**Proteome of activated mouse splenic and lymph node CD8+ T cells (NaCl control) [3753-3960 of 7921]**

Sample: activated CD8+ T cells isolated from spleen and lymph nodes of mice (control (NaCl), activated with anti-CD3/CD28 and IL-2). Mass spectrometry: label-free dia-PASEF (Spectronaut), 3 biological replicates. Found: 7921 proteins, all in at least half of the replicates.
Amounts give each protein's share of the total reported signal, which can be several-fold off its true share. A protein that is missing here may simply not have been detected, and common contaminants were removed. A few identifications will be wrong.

3753. Fhod1 FH1/FH2 domain-containing protein 1; 29 ppm
3754. Ntpcr Cancer-related nucleoside-triphosphatase homolog; 29 ppm
3755. Pcbd2 4a-hydroxytetrahydrobiopterin dehydratase; 29 ppm
3756. Rpap1 RNA polymerase II-associated protein 1; 29 ppm
3757. Pmf1 Polyamine-modulated factor 1; 29 ppm
3758. Crot Peroxisomal carnitine O-octanoyltransferase; 29 ppm
3759. Uvrag UV radiation resistance-associated protein; 29 ppm
3760. Naa11 N-alpha-acetyltransferase 11; 29 ppm
3761. Dnajc15 DnaJ homolog subfamily C member 15; 29 ppm
3762. Nt5dc3 5'-nucleotidase domain-containing protein 3; 29 ppm
3763. Slc2a3 Solute carrier family 2, facilitated glucose transporter member 3; 29 ppm
3764. Use1 Vesicle transport protein USE1; 29 ppm
3765. Acp6 Lysophosphatidic acid phosphatase type 6; 29 ppm
3766. Diaph3 Protein diaphanous homolog 3; 29 ppm
3767. Mzt2 Mitotic-spindle organizing protein 2; 29 ppm
3768. Cnot6l CCR4-NOT transcription complex subunit 6-like; 29 ppm
3769. Ralgapb Ral GTPase-activating protein subunit beta; 29 ppm
3770. Mrpl16 Large ribosomal subunit protein uL16m; 29 ppm
3771. Acsf2 Medium-chain acyl-CoA ligase ACSF2, mitochondrial; 29 ppm
3772. Cenpe Centromere-associated protein E; 29 ppm
3773. Ndc80 Kinetochore protein NDC80 homolog; 29 ppm
3774. Prune1 Exopolyphosphatase PRUNE1; 29 ppm
3775. Rnf115 E3 ubiquitin-protein ligase RNF115; 29 ppm
3776. Arfgef2 Brefeldin A-inhibited guanine nucleotide-exchange protein 2; 29 ppm
3777. Rnf220 E3 ubiquitin-protein ligase Rnf220; 29 ppm
3778. Ell RNA polymerase II elongation factor ELL; 29 ppm
3779. Rpe Ribulose-phosphate 3-epimerase; 29 ppm
3780. Cd247 T-cell surface glycoprotein CD3 zeta chain; 29 ppm
3781. Mrpl43 39S ribosomal protein L43, mitochondrial; 29 ppm
3782. Bptf Bromodomain PHD finger transcription factor; 29 ppm
3783. Taco1 Translational activator of cytochrome c oxidase 1; 29 ppm
3784. Gripap1 GRIP1-associated protein 1; 29 ppm
3785. Rasa2 Ras GTPase-activating protein 2; 29 ppm
3786. Gcc2 GRIP and coiled-coil domain-containing protein 2; 29 ppm
3787. Hook2 Protein Hook homolog 2; 29 ppm
3788. Ndufaf7 Protein arginine methyltransferase NDUFAF7, mitochondrial; 29 ppm
3789. Ncoa6 Nuclear receptor coactivator 6; 29 ppm
3790. Rad18 E3 ubiquitin-protein ligase RAD18; 29 ppm
3791. Psme4 Proteasome activator complex subunit 4; 29 ppm
3792. Prkd2 Serine/threonine-protein kinase D2; 28 ppm
3793. Gemin8 Gem-associated protein 8; 28 ppm
3794. Rpp21 Ribonuclease P protein subunit p21; 28 ppm
3795. Prcp Lysosomal Pro-X carboxypeptidase; 28 ppm
3796. Vps16 Vacuolar protein sorting-associated protein 16 homolog; 28 ppm
3797. Syne3 Nesprin-3; 28 ppm
3798. Mcl1 Induced myeloid leukemia cell differentiation protein Mcl-1 homolog; 28 ppm
3799. Gtf2a2 Transcription initiation factor IIA subunit 2; 28 ppm
3800. Vps4a Vacuolar protein sorting-associated protein 4A; 28 ppm
3801. Actr10 Actin-related protein 10; 28 ppm
3802. Smad4 Mothers against decapentaplegic homolog 4; 28 ppm
3803. Ppp2r5e Serine/threonine-protein phosphatase 2A 56 kDa regulatory subunit epsilon isoform; 28 ppm
3804. Nuf2 Kinetochore protein Nuf2; 28 ppm
3805. Vhl von Hippel-Lindau disease tumor suppressor; 28 ppm
3806. Tubgcp2 Gamma-tubulin complex component 2; 28 ppm
3807. Stx8 Syntaxin-8; 28 ppm
3808. Yju2 Splicing factor YJU2; 28 ppm
3809. Sp1 Transcription factor Sp1; 28 ppm
3810. Ikzf3 Zinc finger protein Aiolos; 28 ppm
3811. Psd4 PH and SEC7 domain-containing protein 4; 28 ppm
3812. Pmm1 Phosphomannomutase 1; 28 ppm
3813. Arl6ip1 ADP-ribosylation factor-like protein 6-interacting protein 1; 28 ppm
3814. Pdcl Phosducin-like protein; 28 ppm
3815. Lrrc57 Leucine-rich repeat-containing protein 57; 28 ppm
3816. Arfgef1 Brefeldin A-inhibited guanine nucleotide-exchange protein 1; 28 ppm
3817. Iqgap2 Ras GTPase-activating-like protein IQGAP2; 28 ppm
3818. Pinx1 PIN2/TERF1-interacting telomerase inhibitor 1; 28 ppm
3819. Frmd8 FERM domain-containing protein 8; 28 ppm
3820. Selenok Selenoprotein K; 28 ppm
3821. Cog1 Conserved oligomeric Golgi complex subunit 1; 28 ppm
3822. Ubash3b Ubiquitin-associated and SH3 domain-containing protein B; 28 ppm
3823. Hexa Beta-hexosaminidase subunit alpha; 28 ppm
3824. Stk38l Serine/threonine-protein kinase 38-like; 28 ppm
3825. Spdl1 Protein Spindly; 28 ppm
3826. Galt Galactose-1-phosphate uridylyltransferase; 28 ppm
3827. Nefh Neurofilament heavy polypeptide; 28 ppm
3828. Taf6 Transcription initiation factor TFIID subunit 6; 28 ppm
3829. Actr5 Actin-related protein 5; 28 ppm
3830. Snap23 Synaptosomal-associated protein 23; 28 ppm
3831. Amfr E3 ubiquitin-protein ligase AMFR; 28 ppm
3832. Eml3 Echinoderm microtubule-associated protein-like 3; 28 ppm
3833. Tor1b Torsin-1B; 28 ppm
3834. Tipin TIMELESS-interacting protein; 28 ppm
3835. Crcp DNA-directed RNA polymerase III subunit RPC9; 28 ppm
3836. Hmces Abasic site processing protein HMCES; 28 ppm
3837. Gpalpp1 GPALPP motifs-containing protein 1; 28 ppm
3838. Parp2 Poly [ADP-ribose] polymerase 2; 28 ppm
3839. Xpnpep3 Xaa-Pro aminopeptidase 3; 28 ppm
3840. Inpp5d Phosphatidylinositol 3,4,5-trisphosphate 5-phosphatase 1; 28 ppm
3841. Slc12a7 Solute carrier family 12 member 7; 28 ppm
3842. Echdc1 Ethylmalonyl-CoA decarboxylase; 28 ppm
3843. Gpn2 GPN-loop GTPase 2; 28 ppm
3844. Maco1 Macoilin; 28 ppm
3845. Stk17b Serine/threonine-protein kinase 17B; 28 ppm
3846. Slc25a36 Solute carrier family 25 member 36; 28 ppm
3847. Gfer FAD-linked sulfhydryl oxidase ALR; 28 ppm
3848. Nkapd1 NKAP domain-containing 1; 28 ppm
3849. Scfd2 Sec1 family domain-containing protein 2; 28 ppm
3850. Mef2d Myocyte-specific enhancer factor 2D; 28 ppm
3851. OTTMUSPWKG00059399 Schlafen family member 4; 28 ppm
3852. Mzt1 Mitotic-spindle organizing protein 1; 28 ppm
3853. Akr1b10 Aldo-keto reductase family 1, member B10 (aldose reductase); 28 ppm
3854. Ttk Dual specificity protein kinase TTK; 28 ppm
3855. Pitpnc1 Cytoplasmic phosphatidylinositol transfer protein 1; 28 ppm
3856. Mrm3 rRNA methyltransferase 3, mitochondrial; 28 ppm
3857. Surf1 Surfeit locus protein 1; 28 ppm
3858. Flvcr1 Choline/ethanolamine transporter FLVCR1; 28 ppm
3859. Npc2 NPC intracellular cholesterol transporter 2; 28 ppm
3860. Mt1 Metallothionein-1; 28 ppm
3861. Filip1l Filamin A-interacting protein 1-like; 28 ppm
3862. Pi4kb Phosphatidylinositol 4-kinase beta; 28 ppm
3863. Nedd9 Enhancer of filamentation 1; 28 ppm
3864. Ints15 Integrator complex subunit 15; 28 ppm
3865. Notch1 Neurogenic locus notch homolog protein 1; 28 ppm
3866. Taf6l TAF6-like RNA polymerase II p300/CBP-associated factor-associated factor 65 kDa subunit 6L; 28 ppm
3867. Ndufb7 NADH dehydrogenase [ubiquinone] 1 beta subcomplex subunit 7; 28 ppm
3868. Usp34 Ubiquitin carboxyl-terminal hydrolase 34; 28 ppm
3869. Mettl14 N(6)-adenosine-methyltransferase non-catalytic subunit METTL14; 28 ppm
3870. Galk2 N-acetylgalactosamine kinase; 27 ppm
3871. Glg1 Golgi apparatus protein 1; 27 ppm
3872. Med30 Mediator of RNA polymerase II transcription subunit 30; 27 ppm
3873. Pbrm1 Protein polybromo-1; 27 ppm
3874. Eif2ak2 Interferon-induced, double-stranded RNA-activated protein kinase; 27 ppm
3875. Tspan31 Tetraspanin-31; 27 ppm
3876. Trappc6b Trafficking protein particle complex subunit 6B; 27 ppm
3877. Atxn3 Ataxin-3; 27 ppm
3878. Mphosph8 M-phase phosphoprotein 8; 27 ppm
3879. Sap130 Histone deacetylase complex subunit SAP130; 27 ppm
3880. Tamm41 Phosphatidate cytidylyltransferase, mitochondrial; 27 ppm
3881. Cog5 Conserved oligomeric Golgi complex subunit 5; 27 ppm
3882. Gen1 Flap endonuclease GEN homolog 1; 27 ppm
3883. Tmem87a Transmembrane protein 87A; 27 ppm
3884. Akap8l A-kinase anchor protein 8-like; 27 ppm
3885. Banp Protein BANP; 27 ppm
3886. Ccnb1 G2/mitotic-specific cyclin-B1; 27 ppm
3887. Ahsa2 Activator of 90 kDa heat shock protein ATPase homolog 2; 27 ppm
3888. Spg21 Maspardin; 27 ppm
3889. Sh3bp2 SH3 domain-binding protein 2; 27 ppm
3890. Osbpl9 Oxysterol-binding protein-related protein 9; 27 ppm
3891. Ibtk Inhibitor of Bruton tyrosine kinase; 27 ppm
3892. Ugcg Ceramide glucosyltransferase; 27 ppm
3893. Bcap31 B-cell receptor-associated protein 31; 27 ppm
3894. Pip4k2b Phosphatidylinositol 5-phosphate 4-kinase type-2 beta; 27 ppm
3895. Akr7a2 Aflatoxin B1 aldehyde reductase member 2; 27 ppm
3896. Hars2 Histidine--tRNA ligase, mitochondrial; 27 ppm
3897. Riok3 Serine/threonine-protein kinase RIO3; 27 ppm
3898. Man2a1 Alpha-mannosidase 2; 27 ppm
3899. 1810009N02Rik Uncharacterized protein; 27 ppm
3900. Ctsa Lysosomal protective protein; 27 ppm
3901. Ap3b1 AP-3 complex subunit beta-1; 27 ppm
3902. Cd3g T-cell surface glycoprotein CD3 gamma chain; 27 ppm
3903. Nisch Nischarin; 27 ppm
3904. Mlst8 Target of rapamycin complex subunit LST8; 27 ppm
3905. Arpc1a Actin-related protein 2/3 complex subunit 1A; 27 ppm
3906. Dlg1 Disks large homolog 1; 27 ppm
3907. Cryzl1 Quinone oxidoreductase-like protein 1; 27 ppm
3908. Cryz Quinone oxidoreductase; 27 ppm
3909. Ccs Copper chaperone for superoxide dismutase; 27 ppm
3910. Gga3 ADP-ribosylation factor-binding protein GGA3; 27 ppm
3911. Znf280c Zinc finger protein 280C; 27 ppm
3912. Ncoa2 Nuclear receptor coactivator; 27 ppm
3913. Cracdl Capping protein-inhibiting regulator of actin-like; 27 ppm
3914. Nsrp1 Nuclear speckle splicing regulatory protein 1; 27 ppm
3915. Lactb Serine beta-lactamase-like protein LACTB, mitochondrial; 27 ppm
3916. Mea1 Male-enhanced antigen 1; 27 ppm
3917. Ube2r2 Ubiquitin-conjugating enzyme E2 R2; 27 ppm
3918. Emc4 ER membrane protein complex subunit 4; 27 ppm
3919. Mef2a Myocyte-specific enhancer factor 2A; 27 ppm
3920. Fbxo7 F-box only protein 7; 27 ppm
3921. N4bp2 NEDD4-binding protein 2; 27 ppm
3922. Mcat Malonyl-CoA-acyl carrier protein transacylase, mitochondrial; 27 ppm
3923. Icam2 Intercellular adhesion molecule 2; 27 ppm
3924. Suv39h1 Histone-lysine N-methyltransferase SUV39H1; 27 ppm
3925. Med18 Mediator of RNA polymerase II transcription subunit 18; 27 ppm
3926. Uck1 Uridine-cytidine kinase; 27 ppm
3927. Atg2b Autophagy-related protein 2 homolog B; 27 ppm
3928. Bles03 UPF0696 protein C11orf68 homolog; 26 ppm
3929. Gemin4 Gem-associated protein 4; 26 ppm
3930. Cdc26 Anaphase-promoting complex subunit CDC26; 26 ppm
3931. Wdr76 WD repeat-containing protein 76; 26 ppm
3932. Mpdu1 Mannose-P-dolichol utilization defect 1 protein; 26 ppm
3933. Rnf113a2 Ring finger protein 113A2; 26 ppm
3934. Csnk1g3 Casein kinase I isoform gamma-3; 26 ppm
3935. Mga MAX gene-associated protein; 26 ppm
3936. Mov10 Putative helicase MOV-10; 26 ppm
3937. Ube3c Ubiquitin-protein ligase E3C; 26 ppm
3938. Rnpc3 RNA-binding region-containing protein 3; 26 ppm
3939. Txlng Gamma-taxilin; 26 ppm
3940. Znf428 Zinc finger protein 428; 26 ppm
3941. Aftph Aftiphilin; 26 ppm
3942. Ndfip1 NEDD4 family-interacting protein 1; 26 ppm
3943. Zbtb7a Zinc finger and BTB domain-containing protein 7A; 26 ppm
3944. Rbl1 Retinoblastoma-like protein 1; 26 ppm
3945. Snip1 Smad nuclear-interacting protein 1; 26 ppm
3946. Ascc2 CUE domain-containing protein; 26 ppm
3947. Trip4 Activating signal cointegrator 1; 26 ppm
3948. Ccm2 Cerebral cavernous malformations protein 2 homolog; 26 ppm
3949. Setx Probable helicase senataxin; 26 ppm
3950. Col6a3 Collagen, type VI, alpha 3; 26 ppm
3951. Msra Mitochondrial peptide methionine sulfoxide reductase; 26 ppm
3952. Smg7 Nonsense-mediated mRNA decay factor SMG7; 26 ppm
3953. Smyd2 N-lysine methyltransferase SMYD2; 26 ppm
3954. Vps11 Vacuolar protein sorting-associated protein 11 homolog; 26 ppm
3955. Pcgf6 Polycomb group RING finger protein 6; 26 ppm
3956. Tinf2 TERF1-interacting nuclear factor 2; 26 ppm
3957. Smarcal1 SWI/SNF-related matrix-associated actin-dependent regulator of chromatin subfamily A-like protein 1; 26 ppm
3958. Gabpb2 GA-binding protein subunit beta-2; 26 ppm
3959. Ilvbl 2-hydroxyacyl-CoA lyase 2; 26 ppm
3960. Slc7a6 Y+L amino acid transporter 2; 26 ppm